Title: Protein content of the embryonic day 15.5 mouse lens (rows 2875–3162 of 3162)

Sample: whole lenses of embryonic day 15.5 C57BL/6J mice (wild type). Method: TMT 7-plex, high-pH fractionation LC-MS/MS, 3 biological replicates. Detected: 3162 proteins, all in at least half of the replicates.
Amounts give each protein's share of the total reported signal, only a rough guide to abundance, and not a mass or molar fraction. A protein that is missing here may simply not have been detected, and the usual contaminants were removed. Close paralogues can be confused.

tRNA (guanine(37)-N(1))-methyltransferase (Trmt5) [Q9D0C4]: 2.6 ppm; Neuromodulin (Gap43) [P06837]: 2.6 ppm; Syntaxin-18 (Stx18) [Q8VDS8]: 2.6 ppm; Estradiol 17-beta-dehydrogenase 11 (Hsd17b11) [Q9EQ06]: 2.6 ppm; Ubiquinol-cytochrome c reductase complex assembly factor 2 (Uqcc2) [Q9CQY6]: 2.6 ppm; Ubiquitin-like protein 7 (Ubl7) [Q91W67]: 2.6 ppm; DNA repair protein RAD50 (Rad50) [P70388]: 2.6 ppm; BCAS3 microtubule associated cell migration factor (Bcas3) [Q8CCN5]: 2.5 ppm; Endoplasmic reticulum membrane protein complex subunit 7 (Emc7) [Q9EP72]: 2.5 ppm; General transcription factor 3C polypeptide 5 (Gtf3c5) [Q8R2T8]: 2.5 ppm; Fibrinogen alpha chain (Fga) [E9PV24]: 2.5 ppm; Mitochondrial chaperone BCS1 (Bcs1l) [Q9CZP5]: 2.5 ppm; Glucose-induced degradation protein 8 homolog (Gid8) [Q9D7M1]: 2.5 ppm; Coiled-coil domain-containing protein 93 (Ccdc93) [Q7TQK5]: 2.5 ppm.
Centrosomal protein of 170 kDa (Cep170) [Q6A065]: 2.5 ppm; Leucine-rich repeat transmembrane protein FLRT2 (Flrt2) [Q8BLU0]: 2.5 ppm; Lysophospholipase-like protein 1 (Lyplal1) [Q3UFF7]: 2.5 ppm; Replication factor C subunit 1 (Rfc1) [P35601]: 2.5 ppm; Inhibitor of nuclear factor kappa-B kinase subunit beta (Ikbkb) [O88351]: 2.5 ppm; Syntaxin-16 (Stx16) [Q8BVI5]: 2.5 ppm; Regulation of nuclear pre-mRNA domain-containing protein 2 (Rprd2) [Q6NXI6]: 2.5 ppm; AMP deaminase 2 (Ampd2) [Q9DBT5]: 2.4 ppm; Mesoderm-specific transcript protein (Mest) [Q07646]: 2.4 ppm; Ubiquitin-like domain-containing CTD phosphatase 1 (Ublcp1) [Q8BGR9]: 2.4 ppm; Metaxin-2 (Mtx2) [O88441]: 2.4 ppm; Chromodomain-helicase-DNA-binding protein 7 (Chd7) [A2AJK6]: 2.4 ppm; Transmembrane protein 126A (Tmem126a) [Q9D8Y1]: 2.4 ppm; CTTNBP2 N-terminal-like protein (Cttnbp2nl) [Q99LJ0]: 2.4 ppm.
Phospholipid transfer protein C2CD2L (C2cd2l) [Q80X80]: 2.4 ppm; Exosome complex component RRP46 (Exosc5) [Q9CRA8]: 2.4 ppm; Disco-interacting protein 2 homolog A (Dip2a/Dip2b) [Q8BWT5]: 2.4 ppm; Protein argonaute-2 (Ago2) [Q8CJG0]: 2.4 ppm; General transcription factor 3C polypeptide 4 (Gtf3c4) [Q8BMQ2]: 2.4 ppm; Trafficking protein particle complex subunit 9 (Trappc9) [Q3U0M1]: 2.4 ppm; 1-acyl-sn-glycerol-3-phosphate acyltransferase alpha (Agpat1) [O35083]: 2.4 ppm; Alkyldihydroxyacetonephosphate synthase, peroxisomal (Agps) [Q8C0I1]: 2.4 ppm; RNA N(6)-adenosine-methyltransferase METTL16 (Mettl16) [Q9CQG2]: 2.4 ppm; Interferon-inducible double-stranded RNA-dependent protein kinase activator A (Prkra) [Q9WTX2]: 2.4 ppm; Disintegrin and metalloproteinase domain-containing protein 9 (Adam9) [Q61072]: 2.4 ppm; E3 ubiquitin-protein ligase UBR3 (Ubr3) [Q5U430]: 2.4 ppm; Zinc finger CCCH domain-containing protein 14 (Zc3h14) [Q8BJ05]: 2.4 ppm; Protein FAM91A1 (Fam91a1) [Q3UVG3]: 2.4 ppm.
WD repeat-containing protein 5 (Wdr5) [P61965]: 2.4 ppm; Probable leucine--tRNA ligase, mitochondrial (Lars2) [Q8VDC0]: 2.4 ppm; Tetraspanin-14 (Tspan14) [Q8QZY6]: 2.3 ppm; ATPase family gene 2 protein homolog A (Afg2a) [Q3UMC0]: 2.3 ppm; Programmed cell death protein 2 (Pdcd2) [P46718]: 2.3 ppm; BAG family molecular chaperone regulator 3 (Bag3) [Q9JLV1]: 2.3 ppm; E3 ubiquitin-protein ligase UBR2 (Ubr2) [Q6WKZ8]: 2.3 ppm; Vacuolar protein sorting-associated protein 51 homolog (Vps51) [Q3UVL4]: 2.3 ppm; Nuclear pore complex protein Nup107 (Nup107) [Q8BH74]: 2.3 ppm; Glucosamine-6-phosphate deaminase 2 (Gnpda2) [Q9CRC9]: 2.3 ppm; Large ribosomal subunit protein mL44 (Mrpl44) [Q9CY73]: 2.3 ppm; E3 ubiquitin-protein ligase UBR1 (Ubr1) [O70481]: 2.3 ppm; Small ribosomal subunit protein mS31 (Mrps31) [Q61733]: 2.3 ppm; Exosome complex component MTR3 (Exosc6) [Q8BTW3]: 2.3 ppm.
Trafficking protein particle complex subunit 11 (Trappc11) [B2RXC1]: 2.3 ppm; Ubiquitin conjugation factor E4 A (Ube4a) [E9Q735]: 2.3 ppm; Endonuclease/exonuclease/phosphatase family domain-containing protein 1 (Eepd1) [Q3TGW2]: 2.3 ppm; Queuine tRNA-ribosyltransferase catalytic subunit 1 (Qtrt1) [Q9JMA2]: 2.2 ppm; Anaphase-promoting complex subunit 4 (Anapc4) [Q91W96]: 2.2 ppm; Homeobox protein cut-like 1 (Cux1) [P53564]: 2.2 ppm; SH3 domain-binding glutamic acid-rich-like protein 2 (Sh3bgrl2) [Q8BG73]: 2.2 ppm; Deoxyribonuclease TATDN1 (Tatdn1) [Q6P8M1]: 2.2 ppm; Phosphoinositide 3-kinase regulatory subunit 4 (Pik3r4) [Q8VD65]: 2.2 ppm; (3R)-3-hydroxyacyl-CoA dehydrogenase (Hsd17b8) [P50171]: 2.2 ppm; Ribonuclease T2-A (Rnaset2a) [C0HKG5]: 2.2 ppm; 60S ribosomal export protein NMD3 (Nmd3) [Q99L48]: 2.2 ppm; Poly(ADP-ribose) glycohydrolase (Parg) [O88622]: 2.2 ppm; COMM domain-containing protein 5 (Commd5) [Q8R395]: 2.2 ppm.
RNA-binding protein 15 (Rbm15) [Q0VBL3]: 2.2 ppm; WASH complex subunit 3 (Washc3) [Q9CR27]: 2.2 ppm; LIM domain-containing protein 1 (Limd1) [Q9QXD8]: 2.2 ppm; RNA-binding protein 5 (Rbm5) [Q91YE7]: 2.2 ppm; Glypican-6 (Gpc6) [Q9R087]: 2.2 ppm; Splicing factor 3A subunit 2 (Sf3a2) [Q62203]: 2.1 ppm; A-kinase anchor protein 13 (Akap13) [E9Q394]: 2.1 ppm; Something about silencing protein 10 (Utp3) [Q9JI13]: 2.1 ppm; Conserved oligomeric Golgi complex subunit 7 (Cog7) [Q3UM29]: 2.1 ppm; COMM domain-containing protein 4 (Commd4) [Q9CQ02]: 2.1 ppm; Fibroblast growth factor receptor 3 (Fgfr3) [Q61851]: 2.1 ppm; Large ribosomal subunit protein bL28m (Mrpl28) [Q9D1B9]: 2.1 ppm; Deoxyribonuclease-2-beta (Dnase2b) [Q9QY48]: 2.1 ppm; CDKN2A-interacting protein (Cdkn2aip) [Q8BI72]: 2 ppm.
Protein NYNRIN (Nynrin) [Q5DTZ0]: 2 ppm; F-box/WD repeat-containing protein 8 (Fbxw8) [Q8BIA4]: 2 ppm; Mitogen-activated protein kinase kinase kinase 4 (Map3k4) [O08648]: 2 ppm; Epithelial discoidin domain-containing receptor 1 (Ddr1) [Q03146]: 2 ppm; Erbin (Erbin) [Q80TH2]: 2 ppm; Nuclear pore complex protein Nup85 (Nup85) [Q8R480]: 2 ppm; Clustered mitochondria protein homolog (Cluh) [Q5SW19]: 2 ppm; Proline-, glutamic acid- and leucine-rich protein 1 (Pelp1) [Q9DBD5]: 2 ppm; Unconventional myosin-IXb (Myo9b) [Q9QY06]: 2 ppm; Death-inducer obliterator 1 (Dido1) [Q8C9B9]: 2 ppm; Adenylate kinase 4, mitochondrial (Ak4) [Q9WUR9]: 2 ppm; Enhancer of mRNA-decapping protein 3 (Edc3) [Q8K2D3]: 2 ppm; Cytosolic iron-sulfur assembly component 3 (Ciao3) [Q7TMW6]: 2 ppm; Exosome complex exonuclease RRP44 (Dis3) [Q9CSH3]: 2 ppm.
RNA polymerase II subunit A C-terminal domain phosphatase (Ctdp1) [Q7TSG2]: 2 ppm; Spermatogenesis-defective protein 39 homolog (Vipas39) [Q8BGQ1]: 2 ppm; UPF0696 protein C11orf68 homolog (Bles03) [Q8VD62]: 2 ppm; EEF1A lysine methyltransferase 2 (Eef1akmt2) [Q9D853]: 2 ppm; Forkhead box protein O3 (Foxo3) [Q9WVH4]: 2 ppm; FAD-linked sulfhydryl oxidase ALR (Gfer) [P56213]: 2 ppm; Elongin-A (Eloa) [Q8CB77]: 2 ppm; E3 ubiquitin-protein ligase RBBP6 (Rbbp6) [P97868]: 1.9 ppm; Syntaxin-3 (Stx3) [Q64704]: 1.9 ppm; Protein DENND6A (Dennd6a) [Q8BH65]: 1.9 ppm; Transmembrane protein 214 (Tmem214) [Q8BM55]: 1.9 ppm; Choline-phosphate cytidylyltransferase A (Pcyt1a) [P49586]: 1.9 ppm; COMM domain-containing protein 1 (Commd1) [Q8K4M5]: 1.9 ppm; SLIT-ROBO Rho GTPase-activating protein 2 (Srgap2) [Q91Z67]: 1.9 ppm.
Exocyst complex component 2 (Exoc2) [Q9D4H1]: 1.9 ppm; Protein polybromo-1 (Pbrm1) [Q8BSQ9]: 1.9 ppm; Phosphatidylinositol 3-kinase catalytic subunit type 3 (Pik3c3/Ttc3) [Q6PF93]: 1.9 ppm; Transcription intermediary factor 1-alpha (Trim24) [Q64127]: 1.9 ppm; V-type proton ATPase 116 kDa subunit a 1 (Atp6v0a1) [Q9Z1G4]: 1.9 ppm; Cytosolic Fe-S cluster assembly factor NUBP2 (Nubp2) [Q9R061]: 1.9 ppm; Haloacid dehalogenase-like hydrolase domain-containing protein 3 (Hdhd3) [Q9CYW4]: 1.9 ppm; CCR4-NOT transcription complex subunit 2 (Cnot2) [Q8C5L3]: 1.9 ppm; Peroxisomal targeting signal 1 receptor (Pex5) [O09012]: 1.9 ppm; Ena/VASP-like protein (Evl) [P70429]: 1.9 ppm; Polynucleotide 5'-hydroxyl-kinase NOL9 (Nol9) [Q3TZX8]: 1.9 ppm; N-acetylgalactosamine-6-sulfatase (Galns) [Q571E4]: 1.9 ppm; Magnesium-dependent phosphatase 1 (Mdp1) [Q9D967]: 1.9 ppm; Egl nine homolog 1 (Egln1) [Q91YE3]: 1.9 ppm.
YLP motif-containing protein 1 (Ylpm1) [Q9R0I7]: 1.8 ppm; Gamma-tubulin complex component 3 (Tubgcp3) [P58854]: 1.8 ppm; Rabankyrin-5 (Ankfy1) [Q810B6]: 1.8 ppm; Hypoxia-inducible factor 1-alpha inhibitor (Hif1an) [Q8BLR9]: 1.8 ppm; 45 kDa calcium-binding protein (Sdf4) [Q61112]: 1.8 ppm; Protein yippee-like 5 (Ypel5) [P62700]: 1.8 ppm; Cellular retinoic acid-binding protein 2 (Crabp2) [P22935]: 1.8 ppm; BTB/POZ domain-containing adapter for CUL3-mediated RhoA degradation protein 3 (Kctd10) [Q922M3]: 1.8 ppm; DNA polymerase delta subunit 2 (Pold2) [O35654]: 1.8 ppm; Cytosolic iron-sulfur assembly component 2B (Ciao2b) [Q9D187]: 1.8 ppm; Brefeldin A-inhibited guanine nucleotide-exchange protein 1 (Arfgef1) [G3X9K3]: 1.8 ppm; Acyl-CoA synthetase short-chain family member 3, mitochondrial (Acss3) [Q14DH7]: 1.8 ppm; Protein unc-45 homolog A (Unc45a) [Q99KD5]: 1.7 ppm; Sphingomyelin phosphodiesterase 4 (Smpd4) [Q6ZPR5]: 1.7 ppm.
Dynamin-3 (Dnm3) [Q8BZ98]: 1.7 ppm; Periplakin (Ppl) [Q9R269]: 1.7 ppm; StAR-related lipid transfer protein 7, mitochondrial (Stard7) [Q8R1R3]: 1.7 ppm; ATP-dependent RNA helicase DDX18 (Ddx18) [Q8K363]: 1.7 ppm; DNA primase large subunit (Prim2) [P33610]: 1.7 ppm; Serine dehydratase-like (Sdsl) [Q8R238]: 1.7 ppm; Tumor protein p63-regulated gene 1-like protein (Tprg1l) [Q9DBS2]: 1.7 ppm; Peptide-N(4)-(N-acetyl-beta-glucosaminyl)asparagine amidase (Ngly1) [Q9JI78]: 1.7 ppm; Zinc finger CCCH domain-containing protein 18 (Zc3h18) [Q0P678]: 1.7 ppm; UPF0690 protein C1orf52 homolog (Q9CWU4): 1.7 ppm; Intraflagellar transport protein 27 homolog (Ift27) [Q9D0P8]: 1.7 ppm; Phosphoenolpyruvate carboxykinase [GTP], mitochondrial (Pck2) [Q8BH04]: 1.7 ppm; Chronophin (Pdxp) [P60487]: 1.7 ppm; E3 ubiquitin-protein ligase makorin-2 (Mkrn2) [Q9ERV1]: 1.7 ppm.
Kinesin-like protein KIF21A (Kif21a) [Q9QXL2]: 1.7 ppm; Protein HGH1 homolog (Hgh1) [Q8C3I8]: 1.6 ppm; Protein IMPACT (Impact) [O55091]: 1.6 ppm; Protein C-mannosyl-transferase DPY19L1 (Dpy19l1) [A6X919]: 1.6 ppm; Sodium/potassium-transporting ATPase subunit beta-1 (Atp1b1) [P14094]: 1.6 ppm; pre-rRNA 2'-O-ribose RNA methyltransferase FTSJ3 (Ftsj3) [Q9DBE9]: 1.6 ppm; Acyl-coenzyme A thioesterase 6 (Acot6) [Q32Q92]: 1.6 ppm; NADH dehydrogenase [ubiquinone] 1 beta subcomplex subunit 8, mitochondrial (Ndufb8) [Q9D6J5]: 1.6 ppm; Trafficking protein particle complex subunit 12 (Trappc12) [Q8K2L8]: 1.6 ppm; Paired amphipathic helix protein Sin3b (Sin3b) [Q62141]: 1.6 ppm; Cyclin-D1-binding protein 1 (Ccndbp1) [Q3TVC7]: 1.6 ppm; Hematopoietic progenitor cell antigen CD34 (Cd34) [Q64314]: 1.6 ppm; Protein Dr1 (Dr1) [Q91WV0]: 1.6 ppm; Serine/threonine-protein phosphatase 1 regulatory subunit 10 (Ppp1r10) [Q80W00]: 1.6 ppm.
U3 small nucleolar RNA-interacting protein 2 (Rrp9) [Q91WM3]: 1.5 ppm; Chloride channel CLIC-like protein 1 (Clcc1) [Q99LI2]: 1.5 ppm; TBC1 domain family member 13 (Tbc1d13) [Q8R3D1]: 1.5 ppm; 2-amino-3-ketobutyrate coenzyme A ligase, mitochondrial (Gcat) [O88986]: 1.5 ppm; Zinc finger C3HC-type protein 1 (Zc3hc1) [Q80YV2]: 1.5 ppm; RNA helicase aquarius (Aqr) [Q8CFQ3]: 1.5 ppm; Neprilysin (Mme) [Q61391]: 1.5 ppm; Switch-associated protein 70 (Swap70) [Q6A028]: 1.5 ppm; Protein MON2 homolog (Mon2) [Q80TL7]: 1.5 ppm; Patatin-like phospholipase domain-containing protein 2 (Pnpla2) [Q8BJ56]: 1.5 ppm; Serine/threonine-protein kinase MRCK alpha (Cdc42bpa) [Q3UU96]: 1.5 ppm; Transmembrane emp24 domain-containing protein 1 (Tmed1) [Q3V009]: 1.5 ppm; Intraflagellar transport protein 122 homolog (Ift122) [Q6NWV3]: 1.5 ppm; GPI inositol-deacylase (Pgap1) [Q3UUQ7]: 1.5 ppm.
Integrator complex subunit 12 (Ints12) [Q9D168]: 1.5 ppm; Conserved oligomeric Golgi complex subunit 6 (Cog6) [Q8R3I3]: 1.5 ppm; Transgelin-3 (Tagln3) [Q9R1Q8]: 1.5 ppm; Band 4.1-like protein 4A (Epb41l4a) [P52963]: 1.4 ppm; Signal peptide peptidase-like 2A (Sppl2a) [Q9JJF9]: 1.4 ppm; Serine/threonine-protein kinase TAO1 (Taok1) [Q5F2E8]: 1.4 ppm; Fibrinogen beta chain (Fgb) [Q8K0E8]: 1.4 ppm; Endoplasmic reticulum aminopeptidase 1 (Erap1) [Q9EQH2]: 1.4 ppm; Spermatogenesis-associated serine-rich protein 2 (Spats2) [Q8K1N4]: 1.4 ppm; Cytosolic phospholipase A2 (Pla2g4a) [P47713]: 1.4 ppm; DNA fragmentation factor subunit alpha (Dffa) [O54786]: 1.4 ppm; Geranylgeranyl transferase type-2 subunit beta (Rabggtb) [P53612]: 1.4 ppm; Pyridine nucleotide-disulfide oxidoreductase domain-containing protein 1 (Pyroxd1) [Q3TMV7]: 1.3 ppm; Disintegrin and metalloproteinase domain-containing protein 17 (Adam17) [Q9Z0F8]: 1.3 ppm.
E3 ubiquitin-protein ligase CBL (Cbl) [P22682]: 1.3 ppm; Ataxin-3 (Atxn3) [Q9CVD2]: 1.3 ppm; Mitochondrial fission factor (Mff) [Q6PCP5]: 1.3 ppm; SUN domain-containing ossification factor (Suco) [Q8C341]: 1.3 ppm; E3 ubiquitin-protein ligase ZNF598 (Znf598) [Q80YR4]: 1.3 ppm; START domain-containing protein 10 (Stard10) [Q9JMD3]: 1.3 ppm; Eukaryotic translation initiation factor 4E type 2 (Eif4e2) [Q8BMB3]: 1.3 ppm; Phosphatidylinositol 4-kinase alpha (Pi4ka) [E9Q3L2]: 1.3 ppm; Carboxypeptidase E (Cpe) [Q00493]: 1.3 ppm; Son of sevenless homolog 1 (Sos1) [Q62245]: 1.3 ppm; HEAT repeat-containing protein 6 (Heatr6) [Q6P1G0]: 1.2 ppm; Extended synaptotagmin-2 (Esyt2) [Q3TZZ7]: 1.2 ppm; Ribonuclease P protein subunit p30 (Rpp30) [O88796]: 1.2 ppm; Xaa-Pro aminopeptidase 3 (Xpnpep3) [B7ZMP1]: 1.2 ppm.
Deoxyhypusine synthase (Dhps) [Q3TXU5]: 1.2 ppm; Dipeptidyl peptidase 9 (Dpp9) [Q8BVG4]: 1.2 ppm; Small ribosomal subunit protein mS39 (Ptcd3) [Q14C51]: 1.2 ppm; Vacuolar fusion protein CCZ1 homolog (Ccz1) [Q8C1Y8]: 1.2 ppm; E3 ubiquitin-protein ligase LRSAM1 (Lrsam1) [Q80ZI6]: 1.2 ppm; Activating signal cointegrator 1 complex subunit 2 (Ascc2) [Q91WR3]: 1.2 ppm; Diphthine methyl ester synthase (Dph5) [Q9CWQ0]: 1.2 ppm; SEC14-like protein 1 (Sec14l1) [A8Y5H7]: 1.2 ppm; Vacuolar protein sorting-associated protein 37A (Vps37a) [Q8CHS8]: 1.2 ppm; tRNA (adenine(58)-N(1))-methyltransferase non-catalytic subunit TRM6 (Trmt6) [Q8CE96]: 1.1 ppm; Dedicator of cytokinesis protein 1 (Dock1) [Q8BUR4]: 1.1 ppm; GRIP1-associated protein 1 (Gripap1) [Q8VD04]: 1.1 ppm; Protein SHQ1 homolog (Shq1) [Q7TMX5]: 1.1 ppm; Exportin-6 (Xpo6) [Q924Z6]: 1.1 ppm.
SNARE-associated protein Snapin (Snapin) [Q9Z266]: 1.1 ppm; Heat shock protein beta-6 (Hspb6) [Q5EBG6]: 1.1 ppm; Nucleoside diphosphate kinase 3 (Nme3) [Q9WV85]: 1.1 ppm; Neurofibromin (Nf1) [Q04690]: 1.1 ppm; Regulation of nuclear pre-mRNA domain-containing protein 1A (Rprd1a) [Q8VDS4]: 1.1 ppm; Neurabin-2 (Ppp1r9b) [Q6R891]: 1.1 ppm; 1-phosphatidylinositol 4,5-bisphosphate phosphodiesterase gamma-1 (Plcg1) [Q62077]: 1 ppm; Transcription initiation factor IIA subunit 1 (Gtf2a1) [Q99PM3]: 1 ppm; Protein zer-1 homolog (Zer1) [Q80ZJ6]: 1 ppm; Endoplasmic reticulum lectin 1 (Erlec1) [Q8VEH8]: 1 ppm; Testis-expressed protein 10 (Tex10) [Q3URQ0]: 1 ppm; Syntaxin-6 (Stx6) [Q9JKK1]: 1 ppm; Alpha-1-antitrypsin 1-2 (Serpina1b) [P22599]: 0.97 ppm; Damage-control phosphatase ARMT1 (Armt1) [A6H630]: 0.97 ppm.
Cytochrome b-245 chaperone 1 (Cybc1) [Q3TYS2]: 0.97 ppm; Phospholysine phosphohistidine inorganic pyrophosphate phosphatase (Lhpp) [Q9D7I5]: 0.96 ppm; Lysophosphatidylserine lipase ABHD12 (Abhd12) [Q99LR1]: 0.96 ppm; SWI/SNF-related matrix-associated actin-dependent regulator of chromatin subfamily A containing DEAD/H box 1 (Smarcad1) [Q04692]: 0.93 ppm; F-box only protein 3 (Fbxo3) [Q9DC63]: 0.93 ppm; T-complex protein 11 (Tcp11) [Q01755]: 0.92 ppm; Poly(A)-specific ribonuclease PARN (Parn) [Q8VDG3]: 0.92 ppm; Regulator of MON1-CCZ1 complex (Rmc1) [Q8VC42]: 0.91 ppm; Desmoplakin (Dsp) [E9Q557]: 0.9 ppm; Lipase maturation factor 2 (Lmf2) [Q8C3X8]: 0.89 ppm; Acid ceramidase (Asah1) [Q9WV54]: 0.89 ppm; E3 ubiquitin-protein ligase Praja-2 (Pja2) [Q80U04]: 0.87 ppm; Zinc finger MYM-type protein 2 (Zmym2) [Q9CU65]: 0.86 ppm; Nuclear distribution protein nudE-like 1 (Ndel1) [Q9ERR1]: 0.85 ppm.
Cytochrome c oxidase subunit 6A1, mitochondrial (Cox6a1) [P43024]: 0.84 ppm; Pro-glucagon (Gcg) [P55095]: 0.83 ppm; Golgin subfamily A member 3 (Golga3) [P55937]: 0.81 ppm; Suppressor of IKBKE 1 (Sike1) [Q9CPR7]: 0.79 ppm; Ubiquitin-conjugating enzyme E2 variant 3 (Uevld) [Q3U1V6]: 0.78 ppm; Pre-mRNA-splicing factor 38A (Prpf38a) [Q4FK66]: 0.77 ppm; Leucine-rich repeat flightless-interacting protein 2 (Lrrfip2) [Q91WK0]: 0.77 ppm; Lysosomal acid glucosylceramidase (Gba1) [P17439]: 0.77 ppm; Girdin (Ccdc88a) [Q5SNZ0]: 0.75 ppm; Protein virilizer homolog (Virma) [A2AIV2]: 0.75 ppm; Complement C3 (C3) [P01027]: 0.73 ppm; RRP12-like protein (Rrp12) [Q6P5B0]: 0.72 ppm; Pantothenate kinase 3 (Pank3) [Q8R2W9]: 0.71 ppm; 5'-deoxynucleotidase HDDC2 (Hddc2) [Q3SXD3]: 0.7 ppm.
ADP-ribosylation factor-binding protein GGA3 (Gga3) [Q8BMI3]: 0.69 ppm; Intraflagellar transport protein 22 homolog (Ift22) [Q9DAI2]: 0.68 ppm; Cytosolic 10-formyltetrahydrofolate dehydrogenase (Aldh1l1) [Q8R0Y6]: 0.65 ppm; E3 ubiquitin-protein ligase synoviolin (Syvn1) [Q9DBY1]: 0.65 ppm; Intracellular hyaluronan-binding protein 4 (Habp4) [Q9JKS5]: 0.64 ppm; D-ribitol-5-phosphate cytidylyltransferase (Crppa) [Q5RJG7]: 0.62 ppm; Cytochrome b5 reductase 4 (Cyb5r4) [Q3TDX8]: 0.62 ppm; Protein Niban 1 (Niban1) [Q3UW53]: 0.61 ppm; Formin-binding protein 1-like (Fnbp1l) [Q8K012]: 0.55 ppm; Pleckstrin homology domain-containing family G member 5 (Plekhg5) [Q66T02]: 0.53 ppm; Ankyrin repeat and BTB/POZ domain-containing protein 2 (Abtb2) [Q7TQI7]: 0.48 ppm; Mediator of RNA polymerase II transcription subunit 10 (Med10) [Q9CXU0]: 0.46 ppm; TOM1-like protein 2 (Tom1l2) [Q5SRX1]: 0.45 ppm; R3H and coiled-coil domain-containing protein 1 (R3hcc1) [Q8BSI6]: 0.44 ppm.
Calretinin (Calb2) [Q08331]: 0.43 ppm; Receptor-interacting serine/threonine-protein kinase 1 (Ripk1) [Q60855]: 0.42 ppm; Intraflagellar transport protein 140 homolog (Ift140) [E9PY46]: 0.41 ppm; RPA-interacting protein (Rpain) [Q9CWY9]: 0.4 ppm; Nibrin (Nbn) [Q9R207]: 0.37 ppm; Cytochrome c oxidase assembly factor 4 homolog, mitochondrial (COA4) [Q8BT51]: 0.33 ppm; BAG family molecular chaperone regulator 4 (Bag4) [Q8CI61]: 0.32 ppm; UPF0415 protein C7orf25 homolog (Q91WD4): 0.18 ppm.